GORASP1 (Golgi reassembly-stacking protein 1) in Homo sapiens

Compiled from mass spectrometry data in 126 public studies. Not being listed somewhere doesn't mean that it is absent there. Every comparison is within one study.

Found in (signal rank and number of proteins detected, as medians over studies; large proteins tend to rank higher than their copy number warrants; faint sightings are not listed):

bone marrow mesenchymal stem cells	#1300 of 4000 (1 study)
KM12C cells	#1900 of 6800 (1 study)
induced hepatocytes	#1900 of 5900 (1 study)
KM12SM cells	#2000 of 6700 (1 study)
MDA-MB-231 cells	#3000 of 9300 (3 studies, 2400 to 5200)
colon goblet cells	#2600 of 6800 (1 study)
monocyte-derived macrophages	#2400 of 5500 (2 studies, 2400 to 2500)
blood platelets	#2100 of 4100 (1 study)
22Rv1 cells	#2400 of 5100 (2 studies, 1600 to 3200)
Merkel cell carcinoma xenograft tumor (Homo sapiens with Mus musculus)	#3600 of 11000 (1 study)
placental villi	#2000 of 3200 (1 study)
IMR-90 cells	#3200 of 7500 (1 study)
SW620 cells	#3000 of 6800 (1 study)
jejunal enterocytes	#2900 of 6200 (1 study)
articular chondrocytes	#3100 of 7200 (1 study)
placental villi (Homo sapiens with Zika virus)	#2100 of 3200 (1 study)
colon organoids	#3200 of 6800 (1 study)
foreskin fibroblasts	#3700 of 9000 (1 study)
A549 cells (Homo sapiens with Influenza A virus)	#3700 of 8800 (2 studies, 2500 to 4800)
iPSC-derived macrophages	#3900 of 9100 (1 study)
NCI-H292 cells	#3200 of 6000 (1 study)
colorectal tumor	#4200 of 10000 (1 study)
esophagus	#3300 of 6000 (1 study)
astrocytes (Homo sapiens with Human immunodeficiency virus 1 with Severe acute respiratory syndrome coronavirus 2)	#3200 of 5600 (1 study)
proximal tubular epithelial cells	#3500 of 6400 (1 study)
astrocytes (Homo sapiens with Severe acute respiratory syndrome coronavirus 2)	#3300 of 5600 (1 study)
thoracic aorta	#3700 of 6800 (1 study)
MCF-7 cells	#3900 of 7600 (3 studies, 2900 to 4900)
astrocytes	#3400 of 5600 (1 study)
iPSC-derived midbrain dopaminergic neurons	#3800 of 6800 (2 studies, 3700 to 3900)
iPSC-derived cardiomyocytes	#3700 of 6500 (3 studies, 1600 to 5100)
Hs 578T cells	#3400 of 5500 (1 study)
SW480 cells	#4200 of 8000 (2 studies, 3000 to 5300)
H460 cells	#3800 of 6500 (1 study)
pericytes (Homo sapiens with Severe acute respiratory syndrome coronavirus 2)	#3900 of 6500 (1 study)
BT-20 cells	#4400 of 8100 (1 study)
pericytes (Homo sapiens with Human immunodeficiency virus 1 with Severe acute respiratory syndrome coronavirus 2)	#3900 of 6500 (1 study)
pericytes	#4000 of 6500 (1 study)
Huh7 cells (Homo sapiens with SARS coronavirus)	#4000 of 6500 (1 study)
PEO1 cells	#4000 of 6300 (1 study)
luminal progenitor cells	#3900 of 5800 (1 study)
A549 cells	#4900 of 9300 (3 studies, 2700 to 5900)
EBC-1 cells	#4400 of 7100 (1 study)
melanoma cells	#4500 of 7400 (1 study)
intestinal organoid monolayers (Homo sapiens with microbial community)	#4100 of 6300 (1 study)
organotypic epidermis	#4300 of 6700 (1 study)
HCT116 cells	#5500 of 11000 (1 study)
HepG2 cells	#5000 of 9000 (2 studies, 4500 to 5500)
prostate cancer cells	#5200 of 9600 (1 study)
embryonic stem cells	#5100 of 9300 (2 studies, 5000 to 5200)
fibroblasts (Homo sapiens with Human betaherpesvirus 5)	#4400 of 6900 (1 study)
HUVEC	#5100 of 8900 (2 studies, 4500 to 5600)
skin organoid epidermis	#4500 of 7100 (1 study)
lung	#5300 of 9800 (2 studies, 5100 to 5500)
PANC-1 cells	#5000 of 8600 (1 study)
K562 cells	#4500 of 6900 (5 studies, 2800 to 5800)
jejunal mucosa	#4400 of 6400 (1 study)
BJ-5ta cells	#4400 of 6400 (1 study)
OECM-1 cells	#4500 of 6700 (1 study)
HEK293T cells	#5000 of 8300 (6 studies, 3600 to 5400)
OV231 cells	#4700 of 7200 (1 study)
ARPE-19 cells	#5000 of 8300 (1 study)
A2780 cells	#4700 of 7300 (1 study)
dermal fibroblasts	#4500 of 6400 (3 studies, 3300 to 4500)
HT-29 cells	#5400 of 9400 (2 studies, 4800 to 6000)
DAOY cells	#4700 of 7000 (1 study)
A375 cells	#5000 of 8000 (2 studies, 4900 to 5200)
jejunal enteroids	#4600 of 6700 (1 study)
Huh7 cells	#5200 of 8500 (4 studies, 3700 to 6500)
SNU-C5 cells	#5100 of 8000 (1 study)
iPSC-derived midbrain progenitor cells	#4600 of 6700 (1 study)
induced pluripotent stem cells	#5100 of 8000 (3 studies, 4300 to 6500)
SK-N-BE(2) cells	#5000 of 7600 (1 study)
SNU-C5 cells (Homo sapiens with Escherichia coli)	#5500 of 9100 (1 study)
SH-SY5Y cells	#5600 of 9400 (4 studies, 5500 to 5800)
liver	#5000 of 7500 (2 studies, 4700 to 5300)
PSN1 cells	#5500 of 8900 (1 study)
blood outgrowth endothelial cells	#5400 of 8300 (1 study)
OVCAR-3 cells	#5100 of 7300 (1 study)
CD4+ T cells	#5200 of 7700 (1 study)
MCF10A cells	#5500 of 8300 (2 studies, 4600 to 6300)
ovarian tumor	#5700 of 8900 (1 study)
LS180 cells	#6300 of 11000 (1 study)
SK-MEL-28 cells	#6300 of 11000 (1 study)
U2OS cells	#5600 of 8700 (3 studies, 5300 to 5900)
cerebral organoids	#5300 of 7800 (1 study)
MDA-MB-468 cells	#6300 of 11000 (1 study)
LS1034 cells	#5400 of 7900 (1 study)
aortic endothelial cells	#5700 of 8600 (1 study)
MV4-11 cells	#5700 of 8400 (2 studies, 5000 to 6400)
lung endothelial cells	#5800 of 8500 (1 study)
HEK293 cells	#5800 of 8600 (4 studies, 5300 to 6500)
liver endothelial cells	#5800 of 8400 (1 study)
1321N1 cells	#6600 of 11000 (1 study)
DLD-1 cells	#6200 of 9300 (2 studies, 6000 to 6500)
NCI-H660 cells	#6300 of 9500 (1 study)
T-REx-293 cells	#6200 of 8900 (1 study)
lymphoma cell lines	#6300 of 9100 (1 study)
embryoid bodies	#6500 of 9500 (1 study)

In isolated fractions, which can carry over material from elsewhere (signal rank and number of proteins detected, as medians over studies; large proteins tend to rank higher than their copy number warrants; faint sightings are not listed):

A549 cells, early endosomes (Homo sapiens with Influenza A virus)	#1600 of 7400 (1 study)
IMR-90 cells, soluble fraction	#2100 of 7100 (1 study)

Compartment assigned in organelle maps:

Golgi apparatus, including endosome and lysosome	HCC827 cells, NCI-H322 cells
golgi apparatus	liver, HEK293 cells
Golgi apparatus	U2OS cells

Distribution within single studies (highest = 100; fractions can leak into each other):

SK-BR-3 cells 100, MCF7 cells 71, LCC2 cells 66, HCC1954 cells 64, down to HCC1569 cells 50
HCC1419 cells 100, T47D cells 64, BT-20 cells 60, HCC1143 cells 57, down to MDA-MB-157 cells 44
SUM185PE cells 100, HCC2157 cells 61, MDA-MB-453 cells 52, MDA-MB-231 cells 47, down to HCC1937 cells 36
foreskin fibroblasts 100, embryoid bodies 62, embryonic stem cells 57
ALL-PO cells 100, COG-LL-355h cells 99, Kasumi-10 cells 88, TALL-104 cells 80, down to MOLT-13 cells 37
stromal vascular fraction 100, adipocytes 83, white adipose tissue 47

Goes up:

osteogenic induction for 14 days vs growth medium (day 0), mock control cells, in human ASC/TERT1 adipose-derived mesenchymal stem cells carrying an empty vector: 1.6-fold (n=3)
triple-negative breast tumor vs matched adjacent non-tumor tissue, in surgically resected breast tissue from patients with triple-negative breast cancer: 1.9-fold (n=9)
embryoid body differentiation vs undifferentiated stem cells, in embryoid bodies differentiated from human HS980 embryonic stem cells vs human HS980 embryonic stem cells: 1.9-fold (n=3)
chronic heat stress 39 °C for 4 days vs 37 °C, Hsp90α knockout, in human HEK293T cells: 1.7-fold (n=3)
chronic heat stress 39 °C for 4 days vs 37 °C, Hsp90β knockout, in human HEK293T cells: 1.7-fold (n=3)
induced hepatocytes vs iPSCs, both control, in induced hepatocytes differentiated from human iPSCs in culture vs human induced pluripotent stem cells: 4.2-fold (n=5)
day 17 of differentiation vs day 0, in human induced pluripotent stem cells differentiated into keratinocytes in culture: 2-fold (n=5)
day 7 of differentiation vs day 0 iPSCs, in human Ff-I01 iPSCs differentiated into hepatocyte-like cells in 2D culture: 2.3-fold (n=3)
day 9 of differentiation vs day 0 iPSCs, in human Ff-I01 iPSCs differentiated into hepatocyte-like cells in 2D culture: 2.1-fold (n=3)
day 11 of differentiation vs day 0 iPSCs, in human Ff-I01 iPSCs differentiated into hepatocyte-like cells in 2D culture: 2.4-fold (n=3)
day 13 of differentiation vs day 0 iPSCs, in human Ff-I01 iPSCs differentiated into hepatocyte-like cells in 2D culture: 3.4-fold (n=3); this study has 2 more such comparisons
10 nM R1881 vs ethanol vehicle, in human LNCaP cells grown in charcoal-stripped serum medium: 1.6-fold (n=3)
long-term estrogen-deprived (LTED) vs parental, both serum-starved and unstimulated, in human MCF7 breast cancer cells: 1.6-fold (n=3)
tamoxifen-resistant (TAMR) vs parental, both serum-starved and unstimulated, in human MCF7 breast cancer cells: 2.7-fold (n=3)
long-term estrogen deprivation vs parental regular medium, in human MCF7 breast cancer cells: 1.7-fold (n=3)
day 59 duct-like organoids vs day 13 pancreatic progenitors, in pancreatic cells differentiated in vitro from human embryonic stem cell line HUES8: 1.5-fold (n=3)
retinoic acid in 10% FBS for 6 days vs undifferentiated, in human SH-SY5Y neuroblastoma cells: 2.1-fold (n=3)
retinoic acid in 3% FBS for 6 days vs undifferentiated, in human SH-SY5Y neuroblastoma cells: 1.6-fold (n=3)
retinoic acid then retinoic acid plus TPA in 3% FBS for 6 days vs undifferentiated, in human SH-SY5Y neuroblastoma cells: 1.6-fold (n=3)

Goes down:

SARS-CoV-2 infection (24 h) vs mock, in human Calu-3 cells: 1.3-fold (n=3)
Torin vs DMSO, in cultured human cells (FamC set): 1.4-fold (n=4)
NDUFA8 knockout vs wild type, in human HEK293T cells: 2-fold (n=3)
iPSC 201B7 vs parental dermal fibroblasts, in human induced pluripotent stem cells 201B7 vs human dermal fibroblasts HDF1388 in culture: 2.2-fold (n=3)

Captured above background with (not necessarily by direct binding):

TMEM192-3xHA vs TMEM192-2xFLAG IP, in parental cells, in lysosome immunoprecipitations from human 293T cells expressing tagged TMEM192: quantified only in PAR HA LysoIP (n=4)

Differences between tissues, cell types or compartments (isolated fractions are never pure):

late vs early endosomes, infected without amphotericin B, in Homo sapiens A549 cells: 9.3-fold lower (n=3)
foreskin fibroblasts vs H9 embryonic stem cells, in Homo sapiens: 1.7-fold higher (n=3)
whole adipose tissue vs stromal vascular fraction, in Homo sapiens: 1.8-fold lower (n=7)

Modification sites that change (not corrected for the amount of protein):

S220 phosphorylation (Q9BQQ3): 10% serum (10 min) vs untreated, in human cardiac myocytes (HCM) in culture: 10-fold higher (n=4)
S220 phosphorylation (Q9BQQ3): M2a (M-CSF, then IL-4 and IL-13) vs M1 (GM-CSF, then LPS and IFN-γ), in primary human monocyte-derived macrophages differentiated in vitro from blood CD14+ monocytes: 5.8-fold higher (n=4)
S241 phosphorylation (Q9BQQ3): 10% serum (10 min) vs untreated, in human BT-474 cells: 79-fold lower (n=4)
S241 phosphorylation (Q9BQQ3): 10 µM ALGERNON (72 h) vs untreated, in human U251 glioblastoma cells: 6.5-fold lower (n=4)
T216 phosphorylation (Q9BQQ3): MRTX1257 (72 h) vs DMSO, in human NCI-H358 lung cancer cells: 1.5-fold higher (n=4)
T237 phosphorylation (Q9BQQ3): 10% serum (10 min) vs untreated, in human MIA PaCa-2 cells: 26-fold higher (n=4)
T237 phosphorylation (Q9BQQ3): copanlisib plus subasumstat (24 h) vs vehicle control (24 h), in human pancreatic ductal adenocarcinoma cells: 1.5-fold higher (n=3)